# Rattus norvegicus Rsph6a Radial spoke head 6 homolog A

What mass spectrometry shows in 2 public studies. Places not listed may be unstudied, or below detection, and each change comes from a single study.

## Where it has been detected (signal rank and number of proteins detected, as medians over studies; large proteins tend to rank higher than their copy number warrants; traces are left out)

- Sertoli cells [rank 2400 of 4400 (1 study)]

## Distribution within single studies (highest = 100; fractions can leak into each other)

- testis 100

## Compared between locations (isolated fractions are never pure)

- Rattus norvegicus | testis vs kidney | quantified only in testis (n=4)